**Fbln7 (Fibulin-7), Mus musculus**

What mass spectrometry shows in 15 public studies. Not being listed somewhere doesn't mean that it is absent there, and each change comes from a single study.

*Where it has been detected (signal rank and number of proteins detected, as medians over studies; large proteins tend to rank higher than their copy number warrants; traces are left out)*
• lymph node fibroblastic reticular cells [#450 of 2800 (1 study)]
• cerebrospinal fluid [#1000 of 1900 (2 studies)]
• tendon [#1500 of 3600 (1 study)]
• aorta [#2100 of 4800 (1 study)]
• blood myeloid cells [#2600 of 6000 (1 study)]
• nucleus pulposus [#2500 of 4300 (1 study)]
• calvaria [#2700 of 4600 (1 study)]
• forepaw [#2400 of 3500 (1 study)]
• thoracic aorta [#4400 of 7900 (1 study)]
• kidney [#4500 of 6800 (1 study)]
• visceral adipose tissue [#5600 of 8700 (1 study)]

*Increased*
• secreted proteins in concentrated culture supernatant of mouse 9091 pancreatic cancer cells | trametinib plus nintedanib (7 days) vs untreated | quantified only in 9091 day 7 (n=3)
• whole aorta of Srf-floxed mice treated with tamoxifen | smooth muscle Srf knockout vs Cre-negative control | 2.6× (n=6)
• kidney of mice with hepatocyte-specific Uox deletion and control mice | liver-specific Uox knockout vs control | 2.1× (n=6)